**srsf1 Serine/arginine-rich splicing factor 1 in Xenopus tropicalis**

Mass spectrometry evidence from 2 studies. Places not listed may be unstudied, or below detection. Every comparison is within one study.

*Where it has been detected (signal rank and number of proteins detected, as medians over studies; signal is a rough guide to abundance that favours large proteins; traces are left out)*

• toe tip with claw	no. 580 of 2100 (1 study)
• toe tip	no. 830 of 2300 (1 study)
• embryo	no. 840 of 1900 (1 study)
• back skin	no. 1100 of 2100 (1 study)

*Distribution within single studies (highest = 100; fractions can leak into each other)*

• toe tip with claw 100, toe tip 42, back skin 27

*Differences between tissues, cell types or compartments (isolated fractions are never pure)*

• Xenopus tropicalis; clawed inner toe tips vs back skin: 3.7x higher (n=3)